## Tc00.1047053507297.20 – cysteine--tRNA ligase, Trypanosoma cruzi [Q4CQ34]

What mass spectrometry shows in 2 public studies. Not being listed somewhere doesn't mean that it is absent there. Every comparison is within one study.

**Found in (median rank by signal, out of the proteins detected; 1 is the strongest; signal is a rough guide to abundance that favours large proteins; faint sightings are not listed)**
• epimastigotes: rank 760 of 7500 (1 study)
• amastigotes: rank 1200 of 4700 (1 study)
• trypomastigotes: rank 1300 of 3400 (1 study)
• cultured cells: rank 1200 of 1900 (1 study)